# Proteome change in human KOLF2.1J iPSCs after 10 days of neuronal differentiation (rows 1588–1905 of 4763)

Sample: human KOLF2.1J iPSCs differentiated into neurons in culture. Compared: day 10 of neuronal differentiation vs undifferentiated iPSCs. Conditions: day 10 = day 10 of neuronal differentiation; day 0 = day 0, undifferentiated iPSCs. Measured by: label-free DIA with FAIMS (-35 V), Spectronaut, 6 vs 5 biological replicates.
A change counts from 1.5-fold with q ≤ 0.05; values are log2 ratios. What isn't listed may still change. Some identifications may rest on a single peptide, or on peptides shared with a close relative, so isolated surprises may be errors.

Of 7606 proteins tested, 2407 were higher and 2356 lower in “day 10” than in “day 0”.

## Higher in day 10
- VPS13C  +2.3, 6/6 agree, q=5e-08
- PRDX5  +2.3, 6/6 agree, q=2e-09
- VAV3  +2.3, 6/6 agree, q=2e-09
- CHCHD6  +2.3, 6/6 agree, q=3e-07
- TUBB2B  +2.3, 6/6 agree, q=2e-08
- FRMD5  +2.3, 6/6 agree, q=9e-09
- TUSC3  +2.3, 6/6 agree, q=2e-07
- CLIP1  +2.3, 6/6 agree, q=1e-11
- FYN  +2.3, 6/6 agree, q=1e-08
- EVI5L  +2.2, 6/6 agree, q=3e-08
- MBLAC2  +2.2, 6/6 agree, q=5e-10
- ZFTA  +2.2, 6/6 agree, q=0.02
- ZNF70  +2.2, 6/6 agree, q=3e-05
- ACSF2  +2.2, 6/6 agree, q=6e-11
- PPTC7  +2.2, 6/6 agree, q=4e-07
- SUN2  +2.2, 6/6 agree, q=2e-06
- H1-10  +2.2, 6/6 agree, q=0.0001
- RASA4B/RASA4  +2.2, 6/6 agree, q=1e-05
- HOOK3  +2.2, 6/6 agree, q=1e-09
- CHN1  +2.2, 6/6 agree, q=4e-09
- WDR13  +2.2, 6/6 agree, q=1e-06
- FAM83E  +2.2, 6/6 agree, q=0.0001
- SRGAP1  +2.2, 6/6 agree, q=1e-09
- GPC1  +2.2, 6/6 agree, q=2e-11
- MT-ATP8  +2.2, 6/6 agree, q=0.002
- SIPA1L3  +2.2, 6/6 agree, q=1e-09
- ADD2  +2.2, 6/6 agree, q=3e-12
- INTS10  +2.2, 6/6 agree, q=0.001
- RMC1  +2.2, 6/6 agree, q=2e-07
- UNC13B  +2.2, 6/6 agree, q=4e-09
- FAHD1  +2.2, 6/6 agree, q=8e-09
- PLCL2  +2.2, 6/6 agree, q=6e-08
- CBX4  +2.2, 6/6 agree, q=2e-05
- COX6C  +2.2, 6/6 agree, q=3e-05
- ATP1B2  +2.2, 6/6 agree, q=0.0006
- SESN2  +2.2, 6/6 agree, q=4e-09
- TTC28  +2.2, 6/6 agree, q=0.0002
- TC2N  +2.2, 6/6 agree, q=0.002
- SOD2  +2.2, 6/6 agree, q=2e-08
- SDK1  +2.2, 6/6 agree, q=6e-06
- TRAK1  +2.2, 6/6 agree, q=0.007
- RAB5B  +2.2, 6/6 agree, q=4e-09
- SESTD1  +2.2, 6/6 agree, q=2e-10
- PDXP  +2.2, 6/6 agree, q=1e-09
- ZNF32  +2.2, 5/5 agree, q=0.0001
- ARHGEF12  +2.2, 6/6 agree, q=6e-08
- OBSCN  +2.2, 6/6 agree, q=0.005
- ZNF267  +2.2, 2/2 agree, q=0.004
- CERS1  +2.2, 6/6 agree, q=3e-08
- CBFB  +2.2, 6/6 agree, q=4e-10
- TTC3  +2.2, 4/4 agree, q=0.005
- CRAT  +2.1, 6/6 agree, q=1e-08
- NEDD4L  +2.1, 6/6 agree, q=8e-10
- TOMM40L  +2.1, 6/6 agree, q=8e-07
- NIPSNAP3B  +2.1, 6/6 agree, q=0.0003
- AMDHD2  +2.1, 6/6 agree, q=7e-08
- GSK3B  +2.1, 6/6 agree, q=4e-07
- TULP4  +2.1, 6/6 agree, q=0.05
- POU3F2  +2.1, 6/6 agree, q=5e-07
- STX7  +2.1, 6/6 agree, q=5e-09
- PPP1R17  +2.1, 6/6 agree, q=4e-06
- RNF150  +2.1, 6/6 agree, q=0.0006
- SHOC2  +2.1, 6/6 agree, q=6e-11
- FBN2  +2.1, 4/4 agree, q=1e-07
- DYNC1H1  +2.1, 6/6 agree, q=8e-11
- CAMK4  +2.1, 6/6 agree, q=6e-08
- ADCY6  +2.1, 6/6 agree, q=5e-07
- C1orf226  +2.1, 5/5 agree, q=3e-08
- SLC25A44  +2.1, 6/6 agree, q=0.0008
- ADAM22  +2.1, 6/6 agree, q=4e-06
- ARHGEF10L  +2.1, 6/6 agree, q=2e-09
- HDGFL3  +2.1, 6/6 agree, q=5e-08
- BCS1L  +2.1, 6/6 agree, q=3e-10
- PRODH  +2.1, 6/6 agree, q=8e-10
- ZNF664  +2.1, 5/5 agree, q=8e-07
- DGKE  +2.1, 6/6 agree, q=0.0005
- MTFR1L  +2.1, 6/6 agree, q=4e-09
- SLC36A4  +2.1, 6/6 agree, q=1e-05
- TPPP3  +2.1, 6/6 agree, q=0.0006
- EML1  +2.1, 6/6 agree, q=3e-08
- YKT6  +2.1, 6/6 agree, q=1e-09
- MTRF1L  +2.1, 6/6 agree, q=7e-06
- TRAK2  +2.1, 6/6 agree, q=0.04
- BAZ2B  +2.1, 6/6 agree, q=2e-08
- LIG4  +2.1, 6/6 agree, q=7e-08
- ATP5ME  +2.1, 6/6 agree, q=0.0006
- DPYSL3  +2.1, 6/6 agree, q=1e-09
- ACTR1A  +2.1, 6/6 agree, q=4e-11
- ANKRD13B  +2.1, 2/2 agree, q=0.03
- NUDT6  +2.1, 6/6 agree, q=0.0006
- PTPRS  +2.1, 6/6 agree, q=1e-08
- MYO5C  +2.1, 6/6 agree, q=0.003
- EFNB3  +2.1, 6/6 agree, q=5e-09
- DCTN1  +2.1, 6/6 agree, q=5e-12
- CHST8  +2.1, 6/6 agree, q=1e-05
- PRKX  +2.1, 6/6 agree, q=1e-06
- BPNT1  +2.1, 6/6 agree, q=8e-09
- PCDHB2  +2.1, 6/6 agree, q=3e-06
- CRABP1  +2.1, 6/6 agree, q=4e-09
- PRXL2B  +2.1, 6/6 agree, q=0.001
- NETO2  +2.1, 6/6 agree, q=8e-06
- DOCK6  +2.1, 6/6 agree, q=4e-10
- STXBP5  +2.1, 6/6 agree, q=5e-06
- XPR1  +2.1, 6/6 agree, q=7e-08
- DLG4  +2.1, 6/6 agree, q=0.0002
- VAT1  +2.1, 6/6 agree, q=1e-10
- BSN  +2.1, 6/6 agree, q=0.05
- NEK7  +2.0, 6/6 agree, q=7e-08
- SLC25A20  +2.0, 6/6 agree, q=3e-05
- KPNA5  +2.0, 6/6 agree, q=0.003
- TRAPPC6B  +2.0, 6/6 agree, q=3e-07
- SLC25A36  +2.0, 6/6 agree, q=7e-07
- THEM4  +2.0, 6/6 agree, q=1e-08
- TPD52  +2.0, 6/6 agree, q=1e-06
- EPB41L1  +2.0, 6/6 agree, q=8e-05
- SYT3  +2.0, 6/6 agree, q=8e-05
- CPS1  +2.0, 6/6 agree, q=5e-10
- MYEF2  +2.0, 6/6 agree, q=4e-12
- MYCBP2  +2.0, 6/6 agree, q=6e-10
- PRKAR2B  +2.0, 6/6 agree, q=2e-11
- WDFY3  +2.0, 6/6 agree, q=2e-09
- ASAH1  +2.0, 6/6 agree, q=4e-09
- BTN2A1  +2.0, 6/6 agree, q=5e-06
- TCP11L1  +2.0, 6/6 agree, q=1e-06
- PTPRF  +2.0, 6/6 agree, q=3e-11
- ADARB1  +2.0, 6/6 agree, q=2e-05
- CAMSAP2  +2.0, 6/6 agree, q=4e-10
- PTPDC1  +2.0, 6/6 agree, q=0.0008
- TTC7B  +2.0, 6/6 agree, q=3e-09
- STK32C  +2.0, 6/6 agree, q=2e-07
- APMAP  +2.0, 6/6 agree, q=2e-10
- TGFBRAP1  +2.0, 6/6 agree, q=4e-09
- KLHDC8B  +2.0, 6/6 agree, q=0.0008
- PCMT1  +2.0, 6/6 agree, q=3e-08
- PLPP7  +2.0, 6/6 agree, q=2e-07
- RAB2A  +2.0, 6/6 agree, q=6e-11
- GBA2  +2.0, 6/6 agree, q=3e-08
- MPZL1  +2.0, 6/6 agree, q=8e-09
- PCDHA4  +2.0, 6/6 agree, q=4e-09
- SH3BGRL3  +2.0, 6/6 agree, q=2e-07
- GNAQ  +2.0, 6/6 agree, q=3e-12
- PLCD1  +2.0, 6/6 agree, q=9e-06
- DLG3  +2.0, 6/6 agree, q=4e-11
- CCDC88A  +2.0, 6/6 agree, q=3e-09
- EFCAB7  +2.0, 5/5 agree, q=0.04
- DLGAP4  +2.0, 6/6 agree, q=3e-05
- TRPM4  +2.0, 6/6 agree, q=0.0006
- ALDH2  +2.0, 6/6 agree, q=3e-09
- RABIF  +2.0, 4/4 agree, q=0.002
- FSD1  +2.0, 6/6 agree, q=2e-09
- DMD  +2.0, 5/5 agree, q=0.002
- PHF2  +2.0, 6/6 agree, q=3e-06
- MYO6  +2.0, 6/6 agree, q=2e-11
- DIP2B  +2.0, 6/6 agree, q=1e-08
- PCIF1  +2.0, 6/6 agree, q=4e-06
- LANCL1  +2.0, 6/6 agree, q=3e-10
- IRGQ  +2.0, 6/6 agree, q=6e-06
- MAP4K5  +2.0, 6/6 agree, q=8e-10
- PDP1  +2.0, 6/6 agree, q=4e-08

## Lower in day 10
- LSG1  -1.9, 6/6 agree, q=3e-09
- FADS1  -1.9, 6/6 agree, q=1e-08
- AAMP  -1.8, 6/6 agree, q=2e-11
- ANKRD52  -1.8, 4/4 agree, q=5e-05
- POLR2G  -1.8, 6/6 agree, q=9e-08
- RHOG  -1.8, 6/6 agree, q=3e-08
- PLCB3  -1.8, 6/6 agree, q=9e-10
- FABP7  -1.8, 4/4 agree, q=0.001
- KDM2A  -1.8, 6/6 agree, q=2e-05
- GNL3  -1.8, 6/6 agree, q=5e-10
- SNX5  -1.8, 6/6 agree, q=1e-07
- OGFOD1  -1.8, 6/6 agree, q=8e-06
- SORL1  -1.8, 5/5 agree, q=0.003
- YJU2  -1.8, 6/6 agree, q=1e-07
- PRORP  -1.8, 6/6 agree, q=3e-08
- ZFAND5  -1.8, 6/6 agree, q=3e-06
- PIK3C2A  -1.8, 6/6 agree, q=2e-09
- DNAJC21  -1.8, 6/6 agree, q=0.0006
- NOL11  -1.8, 6/6 agree, q=1e-10
- TTC4  -1.8, 6/6 agree, q=3e-07
- ITGA5  -1.8, 4/4 agree, q=3e-06
- PLEKHG3  -1.8, 6/6 agree, q=3e-09
- URB2  -1.8, 6/6 agree, q=9e-08
- CLK2  -1.8, 6/6 agree, q=4e-06
- AAAS  -1.8, 6/6 agree, q=5e-10
- ZNF649  -1.8, 5/5 agree, q=3e-06
- TMF1  -1.8, 6/6 agree, q=8e-07
- DDX41  -1.8, 6/6 agree, q=2e-05
- TPX2  -1.8, 3/3 agree, q=0.0003
- PUS1  -1.8, 6/6 agree, q=1e-07
- DCUN1D5  -1.8, 6/6 agree, q=0.0001
- SNUPN  -1.8, 5/5 agree, q=2e-05
- TANC1  -1.8, 5/5 agree, q=0.0001
- GPRASP3  -1.8, 2/2 agree, q=0.0002
- TTI1  -1.8, 6/6 agree, q=3e-09
- RBM34  -1.8, 6/6 agree, q=1e-10
- IRF3  -1.8, 6/6 agree, q=1e-08
- ECPAS  -1.8, 6/6 agree, q=5e-09
- ARNT  -1.8, 5/5 agree, q=0.0004
- GGA2  -1.8, 5/5 agree, q=3e-06
- YTHDC2  -1.8, 6/6 agree, q=2e-10
- ZBTB39  -1.8, 2/2 agree, q=0.004
- YRDC  -1.8, 6/6 agree, q=6e-09
- SEC24D  -1.8, 6/6 agree, q=1e-08
- DAG1  -1.8, 6/6 agree, q=9e-06
- C1orf122  -1.8, 6/6 agree, q=2e-08
- SYT17  -1.8, 6/6 agree, q=0.002
- EIF3K  -1.8, 6/6 agree, q=2e-05
- NSL1  -1.8, 6/6 agree, q=0.0001
- NLGN3  -1.8, 4/4 agree, q=0.0001
- ALKBH8  -1.8, 5/5 agree, q=0.0002
- DAB1  -1.8, 2/2 agree, q=0.0009
- MED12L  -1.8, 3/3 agree, q=0.009
- RPA1  -1.8, 6/6 agree, q=3e-10
- TMEM237  -1.8, 6/6 agree, q=4e-06
- NAP1L1  -1.8, 6/6 agree, q=2e-10
- ITSN2  -1.8, 5/5 agree, q=6e-06
- PHF23  -1.8, 6/6 agree, q=2e-05
- RPL31  -1.8, 6/6 agree, q=5e-09
- PISD  -1.8, 6/6 agree, q=5e-07
- SCN9A  -1.8, 4/4 agree, q=0.0006
- SMARCD2  -1.8, 6/6 agree, q=7e-06
- LEMD3  -1.8, 6/6 agree, q=2e-07
- CSRP1  -1.8, 6/6 agree, q=2e-11
- GSTCD  -1.8, 6/6 agree, q=6e-07
- KCTD9  -1.8, 3/3 agree, q=0.0005
- RTKN  -1.8, 6/6 agree, q=4e-06
- UTP20  -1.7, 6/6 agree, q=3e-08
- TFB2M  -1.7, 6/6 agree, q=2e-07
- R3HDM4  -1.7, 3/3 agree, q=2e-05
- VWA5A  -1.7, 6/6 agree, q=4e-09
- NAA25  -1.7, 6/6 agree, q=4e-10
- PLOD3  -1.7, 6/6 agree, q=2e-06
- RPL15  -1.7, 6/6 agree, q=0.001
- PKN2  -1.7, 6/6 agree, q=5e-08
- GPA33  -1.7, 3/3 agree, q=0.001
- RPUSD2  -1.7, 4/4 agree, q=0.0004
- ACAP2  -1.7, 6/6 agree, q=3e-06
- RRP7A  -1.7, 6/6 agree, q=5e-09
- ZNF268  -1.7, 6/6 agree, q=4e-05
- ZNF286A  -1.7, 3/3 agree, q=0.003
- STAT2  -1.7, 6/6 agree, q=3e-08
- URB1  -1.7, 6/6 agree, q=2e-09
- LYN  -1.7, 6/6 agree, q=0.0003
- TSEN54  -1.7, 5/5 agree, q=1e-05
- PDCD2  -1.7, 6/6 agree, q=1e-06
- ZBTB33  -1.7, 6/6 agree, q=1e-05
- BPTF  -1.7, 6/6 agree, q=7e-09
- UBL5  -1.7, 5/5 agree, q=0.002
- PNP  -1.7, 6/6 agree, q=2e-09
- LRPAP1  -1.7, 6/6 agree, q=9e-06
- CENATAC  -1.7, 6/6 agree, q=5e-08
- CDKAL1  -1.7, 6/6 agree, q=4e-07
- METAP2  -1.7, 6/6 agree, q=2e-09
- SPINDOC  -1.7, 6/6 agree, q=2e-06
- CCDC12  -1.7, 6/6 agree, q=5e-06
- SLC44A1  -1.7, 6/6 agree, q=1e-06
- FKBP5  -1.7, 6/6 agree, q=2e-06
- WDR12  -1.7, 6/6 agree, q=2e-10
- DUSP23  -1.7, 3/3 agree, q=0.005
- RSL1D1  -1.7, 6/6 agree, q=4e-10
- MAT1A  -1.7, 6/6 agree, q=2e-06
- BOP1  -1.7, 6/6 agree, q=4e-10
- RPS12  -1.7, 6/6 agree, q=5e-07
- PHKG2  -1.7, 4/4 agree, q=8e-06
- ATL3  -1.7, 6/6 agree, q=4e-08
- GTF2H1  -1.7, 6/6 agree, q=9e-05
- GSE1  -1.7, 6/6 agree, q=1e-07
- PHF3  -1.7, 6/6 agree, q=3e-09
- SLC18B1  -1.7, 5/5 agree, q=6e-05
- LPIN2  -1.7, 4/4 agree, q=3e-05
- C16orf87  -1.7, 6/6 agree, q=3e-07
- IWS1  -1.7, 6/6 agree, q=2e-07
- CHD1L  -1.7, 6/6 agree, q=1e-08
- AATF  -1.7, 6/6 agree, q=1e-09
- GLMN  -1.7, 6/6 agree, q=6e-07
- NCOA4  -1.7, 4/4 agree, q=4e-05
- PSMG1  -1.7, 6/6 agree, q=2e-09
- PKD2  -1.7, 5/5 agree, q=0.0001
- PROM1  -1.7, 6/6 agree, q=0.0006
- ZCCHC4  -1.7, 2/2 agree, q=0.0007
- TSEN2  -1.7, 6/6 agree, q=5e-07
- CUX1  -1.7, 4/5 agree, q=0.01
- EIF1AY/EIF1AX  -1.7, 6/6 agree, q=0.02
- DNAJC3  -1.7, 6/6 agree, q=2e-06
- CEP44  -1.7, 2/2 agree, q=0.0005
- MGA  -1.7, 6/6 agree, q=9e-09
- DCAF8  -1.7, 4/4 agree, q=0.0001
- NIP7  -1.7, 6/6 agree, q=7e-08
- DMAC1  -1.7, 6/6 agree, q=3e-08
- ATG2A  -1.7, 6/6 agree, q=7e-06
- DHX34  -1.7, 6/6 agree, q=3e-07
- ATF7IP  -1.7, 6/6 agree, q=8e-10
- DDX55  -1.7, 6/6 agree, q=1e-07
- TBL3  -1.7, 6/6 agree, q=5e-10
- CTU2  -1.7, 6/6 agree, q=4e-08
- MDM4  -1.7, 4/4 agree, q=0.0007
- VCL  -1.7, 6/6 agree, q=5e-10
- DTX2  -1.7, 6/6 agree, q=5e-07
- ORC2  -1.7, 6/6 agree, q=4e-09
- ATIC  -1.7, 6/6 agree, q=3e-09
- NOL8  -1.7, 6/6 agree, q=7e-06
- VASP  -1.7, 6/6 agree, q=5e-06
- NUP107  -1.7, 6/6 agree, q=0.005
- RPL19  -1.7, 6/6 agree, q=2e-05
- GFPT1  -1.7, 6/6 agree, q=2e-10
- NAT10  -1.7, 6/6 agree, q=6e-09
- PTPRK  -1.7, 5/6 agree, q=0.004
- CEP43  -1.7, 6/6 agree, q=1e-05
- GLI3  -1.7, 4/4 agree, q=0.0001
- MACF1  -1.7, 4/5 agree, q=0.009
- RFC5  -1.6, 6/6 agree, q=3e-09
- MTRF1  -1.6, 5/5 agree, q=0.0006
- CLU  -1.6, 4/4 agree, q=0.003
- THUMPD3  -1.6, 6/6 agree, q=3e-08
- ZNF507  -1.6, 5/5 agree, q=8e-05
- NOL7  -1.6, 6/6 agree, q=5e-07
- NUDT1  -1.6, 6/6 agree, q=2e-06
- EHMT2  -1.6, 6/6 agree, q=2e-07